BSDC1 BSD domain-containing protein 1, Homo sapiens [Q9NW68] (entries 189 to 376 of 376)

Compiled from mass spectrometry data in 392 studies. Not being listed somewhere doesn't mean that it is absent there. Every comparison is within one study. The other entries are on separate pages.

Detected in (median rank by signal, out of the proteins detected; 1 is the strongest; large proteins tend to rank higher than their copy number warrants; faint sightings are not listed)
• cortical organoids | #4000 of 6100 (1 study)
• MD55A3 cells | #4500 of 7700 (1 study)
• pancreas | #4100 of 6200 (1 study)
• LS180 cells | #5400 of 11000 (1 study)
• HUVEC | #4600 of 7900 (2 studies, 3700 to 5500)
• iPSC-derived myoblasts | #3900 of 5700 (1 study)
• HT-29 cells | #4900 of 9100 (3 studies, 3300 to 5300)
• HEK293 cells | #4400 of 7100 (25 studies, middle half 3400 to 4700)
• MCF10A cells | #4500 of 7400 (3 studies, 4200 to 5500)
• mammary xenograft tumor (Homo sapiens with Mus musculus) | #4700 of 8100 (1 study)
• SNU-423 cells | #4200 of 6600 (1 study)
• ARPE-19 cells | #4800 of 8300 (1 study)
• LNCaP cells | #4600 of 7600 (2 studies, 4200 to 5000)
• MFM223 and MDA-MB-231 cells | #4400 of 6900 (1 study)
• Ramos cells | #4400 of 6800 (1 study)
• HCT116 cells | #4400 of 6900 (6 studies, 2700 to 6000)
• OV231 cells | #4500 of 7200 (1 study)
• synovial membrane | #4400 of 7000 (1 study)
• fibroblasts (Homo sapiens with human cytomegalovirus) | #4300 of 6600 (1 study)
• lentoid bodies | #5000 of 8700 (1 study)
• KBM-7 cells | #4600 of 7500 (1 study)
• urothelial cells | #4700 of 7500 (1 study)
• SH-SY5Y cells | #5000 of 8400 (6 studies, 4600 to 6000)
• 2-cell embryo | #4200 of 6100 (1 study)
• glioblastoma cells | #4600 of 7200 (3 studies, 4300 to 5100)
• white matter | #4500 of 6900 (1 study)
• HFFF2 cells (Homo sapiens with Human betaherpesvirus 5) | #4500 of 6800 (1 study)
• LX-2 cells | #4700 of 7300 (2 studies, 4200 to 5100)
• colon cancer cells | #4300 of 6100 (1 study)
• jejunal enteroids | #4500 of 6700 (1 study)
• leukemic stem/progenitor cells | #4800 of 7800 (1 study)
• bone marrow mesenchymal stem cells | #4600 of 7100 (1 study)
• cultured cancer cells | #5000 of 8300 (1 study)
• Hep3B2.1-7 cells | #4500 of 6600 (1 study)
• U2OS cells | #4900 of 8000 (5 studies, 3900 to 5800)
• dermal microvascular endothelial cells | #4400 of 6500 (1 study)
• urothelial cells (Homo sapiens with BK polyomavirus) | #4800 of 7500 (1 study)
• TIG-3 cells | #4500 of 6700 (1 study)
• jejunal mucosa | #4500 of 6400 (1 study)
• medulloblastoma tumor | #5100 of 8300 (1 study)
• OPM-2 cells | #5000 of 8100 (1 study)
• osteosarcoma cells | #4700 of 7100 (1 study)
• iPSC-derived microglia | #4500 of 6500 (1 study)
• gastric cancer cell lines | #4800 of 7500 (1 study)
• U-87 MG cells | #5000 of 7900 (2 studies, 4800 to 5300)
• BT-20 cells | #5100 of 8100 (1 study)
• HepG2 cells | #4800 of 7200 (11 studies, middle half 3900 to 5200)
• retinal pigment epithelium | #4800 of 7100 (1 study)
• HaCaT cells | #5400 of 9000 (2 studies)
• medulloblastoma | #5000 of 7700 (2 studies, 4900 to 5000)
• metastatic pancreatic ductal adenocarcinoma tumor | #4800 of 7000 (1 study)
• kidney tubular epithelial cells | #5500 of 9200 (1 study)
• LS1034 cells | #5100 of 7900 (1 study)
• iPSC-derived astrocytes (Homo sapiens with JC polyomavirus) | #5000 of 7600 (1 study)
• osteoblasts | #4800 of 7100 (1 study)
• endothelial colony forming cells | #5200 of 8300 (1 study)
• Flp-In T-REx 293 cells | #5200 of 8300 (1 study)
• SW1990 cells | #4900 of 7000 (1 study)
• giant cell tumor of bone cells | #4900 of 7000 (1 study)
• PSN1 cells | #5500 of 8900 (1 study)
• iPSC-derived retinal pigment epithelium | #5100 of 7600 (1 study)
• MV4-11 cells | #5500 of 8400 (2 studies, 4800 to 6100)
• liver endothelial cells | #5600 of 8400 (1 study)
• cardiac endothelial cells | #5600 of 8400 (1 study)
• blood outgrowth endothelial cells | #5700 of 8300 (1 study)
• D283 Med cells | #6100 of 9600 (1 study)
• iPSC-derived macrophages | #6100 of 9100 (1 study)

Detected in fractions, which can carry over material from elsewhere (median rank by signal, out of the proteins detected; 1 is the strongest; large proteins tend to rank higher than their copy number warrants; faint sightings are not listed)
• fibroblasts, cytosol | #1500 of 6100 (1 study)
• fibroblasts, cytosol (Homo sapiens with Murine respirovirus) | #1600 of 5900 (1 study)

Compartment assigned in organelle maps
• cytosol | U2OS cells, NCI-H2009 cells, SGBS adipocytes
• golgi apparatus | HEK293 cells
• Golgi apparatus | iNeurons

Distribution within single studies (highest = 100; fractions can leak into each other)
• HCC1419 cells 100, HCC38 cells 87, SUM149PT cells 69, BT-20 cells 66, down to CAL-51 cells 45
• hepatocytes 100, liver sinusoidal endothelial cells 52, Kupffer cells 6
• foreskin fibroblasts 100, induced pluripotent stem cells 68, embryoid bodies 53
• UT-7 cells 100, ME-1 cells 45, SET-2 cells 38, U-937 cells 36, down to SD-1 cells 11
• COR-L24 cells 100, TT cells 31, KYSE-270 cells 15, SU.86.86 cells 13
• SNU-387 cells 100, Huh7 cells 58, HLE cells 48, SNU-182 cells 40, down to PLC/PRF/5 cells 4
• K562 cells 100, LPS141 cells 77, MCF7 cells 55, NCI-H1975 cells 49, down to NCI-H2030 cells 31
• PANC-1 cells 100, MIA PaCa-2 cells 51, AsPC-1 cells 36, HPAC cells 33, down to Panc 10.05 cells 5
• bone marrow reticulocytes 100, reticulocytes 93

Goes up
• gemcitabine (20 nM, 24 h) vs untreated [human A375 melanoma cells]: 1.6-fold (n=3)
• CR-1-31-B (10 nM, 36 h) vs DMSO [human A375 melanoma cells]: 1.6-fold (n=4)
• adrenocortical tumour vs normal adrenal tissue [adrenal gland tissue from children]: 1.6-fold (n=32)
• BT-549 triple-negative breast cancer cells vs non-tumorigenic MCF-10A cells [human BT-549 breast cancer cells vs human MCF-10A breast epithelial cells]: 2.5-fold (n=9)
• alpha variant SARS-CoV-2 (7 days) vs not infected [human Calu-3 lung adenocarcinoma cells]: 1.4-fold (n=3)
• covalent PIN1 inhibitor CL41 vs DMSO [cultured human cells]: 1.7-fold (n=2)
• covalent PIN1 inhibitor CL71 vs DMSO [cultured human cells]: 1.5-fold (n=2)
• covalent PIN1 inhibitor CL74 vs DMSO [cultured human cells]: 1.3-fold (n=2)
• FBL knockdown vs scrambled control, 96 h [cultured human cells]: 1.4-fold (n=3)
• LIN28B siRNA vs non-targeting control siRNA [human Daoy medulloblastoma cells]: 1.5-fold (n=3)
• polychromatophilic stage vs late basophilic stage [FACS-sorted erythroid cells from in vitro differentiation of human CD34+ hematopoietic stem and progenitor cells]: 1.6-fold (n=4)
• orthochromatic stage vs polychromatophilic stage [FACS-sorted erythroid cells from in vitro differentiation of human CD34+ hematopoietic stem and progenitor cells]: 2.5-fold (n=4)
• auxin-induced UPF1 depletion (24 h) vs DMSO [human HCT116 cells with auxin-inducible degron-tagged UPF1]: 1.6-fold (n=4)
• HA-tagged Orf9b expression vs mock, in TOM70 knockdown cells [human HEK293 cells grown on galactose medium]: quantified only in KD Orf9b (n=4)
• MARCHF6 knockout vs non-targeting control [human HEK293T cells]: 1.3-fold (n=3)
• Torin2 (24 h) vs DMSO [human HMC3 microglial cells]: 1.5-fold (n=3)
• PHD2 and GSTP1 double knockout vs control [human HT29 colorectal cancer cells]: 1.8-fold (n=3)
• dengue virus 2 infection vs mock, in empty-vector control cells [human Huh7.5 hepatoma cells transduced with lentivirus]: 2.1-fold (n=5)
• Inflachromene (5 days) vs untreated [proliferative early-passage human IMR90 lung fibroblasts]: 1.5-fold (n=3)
• ATG12 knockout vs wild type [human H9 embryonic stem cell-derived induced neurons at day 20 of differentiation]: 1.6-fold (n=4)
• day 7 of neuronal induction vs undifferentiated iPSCs [human iPSC-derived cells carrying doxycycline-inducible NGN2, cultured feeder-free]: 1.6-fold (n=3)
• HSV-1 (MOI 0.1, 5 days) vs mock infection [human iPSC-derived (KOLF2.1J) neurons differentiated for 21 days]: 1.9-fold (n=3)
• HSV-1 (MOI 1, 5 days) vs mock infection [human iPSC-derived (KOLF2.1J) neurons differentiated for 21 days]: 1.7-fold (n=3)
• day 11 of differentiation vs day 0 iPSCs [human Ff-I01 iPSCs differentiated into hepatocyte-like cells in 2D culture]: 1.6-fold (n=3)
• day 13 of differentiation vs day 0 iPSCs [human Ff-I01 iPSCs differentiated into hepatocyte-like cells in 2D culture]: 2.3-fold (n=3)
• day 17 of differentiation vs day 0 iPSCs [human Ff-I01 iPSCs differentiated into hepatocyte-like cells in 2D culture]: 2.6-fold (n=2)
• day 21 of differentiation vs day 0 iPSCs [human Ff-I01 iPSCs differentiated into hepatocyte-like cells in 2D culture]: 2.6-fold (n=3)
• pitavastatin (24 h) vs DMSO, in BRAF-inhibitor resistant cells [human K029A melanoma cells]: 1.3-fold (n=3)
• ATP6V1E1 knockdown vs non-targeting control [lysosomes isolated by Lyso-IP from human K562 CRISPRi cells (total lysosomal extract)]: 2.3-fold (n=3)
• LIN28A overexpression vs empty vector [human K562 cells stably transduced with a lentiviral vector]: 1.4-fold (n=3)
• hypoxia (1% O2, 48 h) then 5-day normoxic recovery vs normoxia at day 25 [iPSC-derived kidney organoids at day 25 of differentiation]: 1.6-fold (n=4)
• 10 nM R1881 vs ethanol vehicle [human LNCaP cells grown in charcoal-stripped serum medium]: 1.8-fold (n=3)
• compound T (48 h) vs DMSO [human LNCaP cells]: 1.5-fold (n=3)
• TGF-β1 (10 days) vs untreated [human MCF10A cells]: 1.5-fold (n=2)
• co-culture with neural progenitor cells vs spheroids alone [human MCF-7 breast cancer cells FACS-sorted from 3D spheroids]: 1.4-fold (n=4)
• NEDD4 siRNA knockdown vs control siRNA [human MDA-MB-231 breast cancer cells]: 1.4-fold (n=3)
• palbociclib (7 days) vs DMSO, in serum-containing medium [human MDA-MB-231 breast cancer cells]: 1.4-fold (n=2)
• doxycycline-induced EWSR1-FLI1 knockdown vs untreated [human MHH-ES-1 Ewing sarcoma cells with doxycycline-inducible EWSR1-FLI1 shRNA]: 1.9-fold (n=3)
• doxycycline-induced CDS2 knockout vs DMSO vehicle [human OMM2.5 uveal melanoma cells expressing Cas9 with a doxycycline-inducible CDS2 sgRNA]: 1.5-fold (n=3)
• JWJ-01-306 (5 days) vs DMSO [human pancreatic ductal adenocarcinoma cells]: 2-fold (n=3)
• sotorasib plus JWJ-01-306 vs sotorasib alone (5 days) [human pancreatic ductal adenocarcinoma cells]: 1.6-fold (n=3)
• 5 uM brequinar (24 h) vs DMSO [human PaTu-8902 pancreatic cancer cells]: 1.5-fold (n=3)
• 5 uM brequinar (7 days) vs DMSO [human PaTu-8902 pancreatic cancer cells]: 2.1-fold (n=3)
• day 3 vs day 0 of neuronal induction, 2D culture [human ReNcell neural stem cells differentiated into neurons]: 1.4-fold (n=2)
• day 8 vs day 0 of neuronal induction, 2D culture [human ReNcell neural stem cells differentiated into neurons]: 1.7-fold (n=2)
• day 18 vs day 0 of neuronal induction, 2D culture [human ReNcell neural stem cells differentiated into neurons]: 1.5-fold (n=2)
• 48 h after enzymatic dissociation vs undissociated monolayer [human induced pluripotent stem cell-derived retinal pigment epithelium monolayers]: 1.3-fold (n=3)
• 10 µM TBBPA vs DMSO (8 days) [in vitro differentiated human SGBS adipocytes]: 2-fold (n=4)
• differentiated vs undifferentiated, wild type [human SH-SY5Y neuroblastoma cells]: 1.7-fold (n=3)
• prostratin vs untreated [human U1 promonocytic cells latently infected with HIV-1]: 1.5-fold (n=3)
• DON plus prostratin vs untreated [human U1 promonocytic cells latently infected with HIV-1]: 1.3-fold (n=3)
• 1 nM R1881 for 28 h vs DMSO [human VCaP prostate cancer cells after 2 days in hormone-deprived medium]: 1.9-fold (n=3)

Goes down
• dBET6-resistant vs parental [human A1847 ovarian cancer cells]: 4.7-fold (n=4)
• TGS1 knockdown vs control shRNA [human acute myeloid leukaemia cells]: 1.8-fold (n=3)
• EBV infection (7 days) vs uninfected [primary B cells isolated from human peripheral blood and cultured]: 1.4-fold (n=3)
• cortical organoids (IDMA medium) vs undifferentiated iPSCs [10-week cortical organoids differentiated from human induced pluripotent stem cells vs human induced pluripotent stem cells (UCLiOO017-A-1 line)]: 2.4-fold (n=3)
• cortical organoids (BrainPhys medium) vs undifferentiated iPSCs [10-week cortical organoids differentiated from human induced pluripotent stem cells vs human induced pluripotent stem cells (UCLiOO017-A-1 line)]: 10-fold (n=3)
• SBDS siRNA vs AllStars control siRNA, 2 days [human foreskin fibroblast line hFF]: 1.3-fold (n=3)
• 5 µM FRB44 vs untreated [patient-derived GNS166 glioma stem cells cultured as adherent neural stem cell cultures]: 1.5-fold (n=4)
• E326K GCase overexpression vs empty vector [human Flp-In T-REx HEK293 cells inducibly expressing V5-FLAG-tagged GCase or empty vector]: 1.4-fold (n=2)
• MG132 vs DMSO in complete medium [human HEK293T cells]: 1.7-fold (n=4)
• MG132 vs DMSO in cysteine-free medium [human HEK293T cells]: 1.5-fold (n=4)
• day 4 vs day 0 of neuronal differentiation [H9 human embryonic stem cells differentiating into induced neurons by NGN2 induction]: 1.5-fold (n=2)
• day 6 vs day 0 of neuronal differentiation [H9 human embryonic stem cells differentiating into induced neurons by NGN2 induction]: 1.4-fold (n=2)
• Torin vs untreated, in quintuple ER-phagy receptor knockout [day-12 induced neurons derived from human H9 embryonic stem cells]: 1.5-fold (n=3)
• day 28 of neuronal differentiation vs undifferentiated iPSCs [human KOLF2.1J iPSCs differentiated into neurons in culture]: 2.5-fold (n=5)
• day 5 vs day 3 of doxycycline-induced NGN3 differentiation [human NGN3-inducible iPSC-derived neurons (NGN3m line) differentiated in culture]: quantified only in Day 3 (n=3)
• imatinib-resistant ImR vs parental K562, both drug-free [human K562 chronic myeloid leukemia cells and their imatinib-resistant derivative ImR]: 1.6-fold (n=4)
• differentiation day 1 (24 h) vs proliferating myoblasts (day -1) [immortalized human KM155C25 skeletal muscle satellite cells]: 1.3-fold (n=3)
• 100 nM crenolanib vs DMSO control [human MOLM-14 acute myeloid leukemia cells]: 1.4-fold (n=3)
• day 10 vs day 1 of differentiation, without IGF1 [primary human myotubes differentiated in culture from skeletal muscle myoblasts in serum-free medium]: 3.4-fold (n=4)
• day 10 vs day 1 of differentiation, with IGF1 [primary human myotubes differentiated in culture from skeletal muscle myoblasts in serum-free medium]: 3.2-fold (n=4)
• ALKAL2 with lorlatinib vs ALKAL2 alone, 24 h [human NB1 neuroblastoma cells]: 1.3-fold (n=2)
• MVA infection (12 h) vs mock-infected (12 h) [PMA-differentiated human THP-1 macrophages]: 1.3-fold (n=2)
• DON vs untreated [human U937 promonocytic cells]: 1.3-fold (n=3)

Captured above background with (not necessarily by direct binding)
• StcE E447D pull-down vs unenriched lysate [StcE E447D mucin pull-downs from human Capan-2 pancreatic cancer cell lysate vs human Capan-2 pancreatic cancer cell lysate]: 23-fold (n=3)
• HA-GABARAP-L2 WT pull-down vs HA-only control [anti-HA pull-downs from human HEK293T cells]: quantified only in GABARAP-L2 WT (n=3)
• HA-GABARAP-L2 S87/88A pull-down vs HA-only control [anti-HA pull-downs from human HEK293T cells]: quantified only in S87/88A (n=3)
• FLAG-GABARAPL1 pull-down vs control [anti-FLAG pull-downs from human HEK293T cells]: quantified only in GABARAPL1 WT (n=2)
• 673A-MA probe pull-down vs DMSO no-probe control [streptavidin pull-downs from human cells with doxycycline-induced NRAS Q61R expression after 14 days of senescence induction]: quantified only in 673A-MA probe (n=4)
• Rab3b-APEX2 pull-down vs NES-APEX2 pull-down [streptavidin pull-downs of biotinylated proteins from human umbilical vein endothelial cells (HUVEC)]: 2.3-fold (n=3)

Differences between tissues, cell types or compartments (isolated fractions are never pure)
• fibroblasts vs iPSCs [Homo sapiens]: 1.5-fold higher (n=3)
• hepatic stellate cells vs hepatocytes [Homo sapiens]: quantified only in Hepatocytes (n=3)

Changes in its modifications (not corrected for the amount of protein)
• S166 phosphorylation (Q9NW68): 10% serum (10 min) vs untreated [human cardiac myocytes (HCM) in culture]: 4.6-fold lower (n=4)
• S168 phosphorylation (Q9NW68): 10% serum (10 min) vs untreated [human cardiac myocytes (HCM) in culture]: 11-fold lower (n=4)
• S214 phosphorylation (Q9NW68): CRP-XL (10 µg/ml, 5 min) vs resting [washed blood platelets from healthy adult volunteers]: 2.6-fold higher (n=5)
• S214 phosphorylation (Q9NW68): okadaic acid vs untreated [human retinal pigment epithelial cells]: 1.9-fold higher (n=3)
• S232 phosphorylation (Q9NW68): vvDD-IL2 vaccinia virus infection vs mock [human PANC-1 pancreatic carcinoma cells]: 2.3-fold higher (n=4)
• S235 phosphorylation (Q9NW68): CRP-XL (10 µg/ml, 5 min) vs resting [washed blood platelets from healthy adult volunteers]: 3.3-fold higher (n=5)
• S235 phosphorylation (Q9NW68): SCF (8 min) vs untreated [human skin-derived mast cells cultured from skin]: quantified only in SCF 8 min (n=3)
• S235 phosphorylation (Q9NW68): SCF (30 min) vs untreated [human skin-derived mast cells cultured from skin]: quantified only in SCF 30 min (n=3)
• S235 phosphorylation (Q9NW68): SCF (8 min) vs untreated [human skin-derived mast cells cultured from foreskin tissue]: quantified only in SCF 8 min (n=3)
• S235 phosphorylation (Q9NW68): SCF (30 min) vs untreated [human skin-derived mast cells cultured from foreskin tissue]: quantified only in SCF 30 min (n=3)
• S372 phosphorylation (Q9NW68): 10% serum (10 min) vs untreated [human ML-1 cells]: 1.8-fold lower (n=4)
• S374 phosphorylation (Q9NW68): orthochromatic stage vs polychromatophilic stage [FACS-sorted erythroid cells from in vitro differentiation of human CD34+ hematopoietic stem and progenitor cells]: 3.8-fold higher (n=4)
• S380 phosphorylation (Q9NW68): vvDD-IL2 vaccinia virus infection vs mock [human PANC-1 pancreatic carcinoma cells]: 1.3-fold higher (n=4)
• S387 phosphorylation (Q9NW68): hypoxia and glucose deprivation vs normoxia and glucose-replete [human 5637 bladder cancer cells]: 2.5-fold higher (n=3)
• S387 phosphorylation (Q9NW68): MRTX1257 (24 h) vs DMSO [human NCI-H358 lung cancer cells]: 1.4-fold lower (n=4)
• S387 phosphorylation (Q9NW68): SCF (8 min) vs untreated [human skin-derived mast cells cultured from skin]: 3.5-fold higher (n=3)
• S387 phosphorylation (Q9NW68): LB-100 (4 µM, 12 h) vs untreated [human SW-480 colorectal adenocarcinoma cells]: 2-fold higher (n=4)
• S388 phosphorylation (Q9NW68): 30 min anti-IgM stimulation vs unstimulated, both with DMSO solvent [human BL-2 Burkitt lymphoma cells]: 3-fold higher (n=2)
• S392 phosphorylation (Q9NW68): vvDD-IL2 vaccinia virus infection vs mock [human PANC-1 pancreatic carcinoma cells]: 1.6-fold lower (n=4)
• S92 phosphorylation (Q9NW68): orthochromatic stage vs polychromatophilic stage [FACS-sorted erythroid cells from in vitro differentiation of human CD34+ hematopoietic stem and progenitor cells]: 3.5-fold higher (n=4)
• T107 phosphorylation (Q9NW68): vvDD-IL2 vaccinia virus infection vs mock [human PANC-1 pancreatic carcinoma cells]: 1.3-fold lower (n=4)
• T378 phosphorylation (Q9NW68): 30 min anti-IgM stimulation vs unstimulated, both with DMSO solvent [human BL-2 Burkitt lymphoma cells]: 1.6-fold lower (n=2)
• Y18 phosphorylation (Q9NW68): 10% serum (10 min) vs untreated [human BT-474 cells]: 3.6-fold lower (n=4)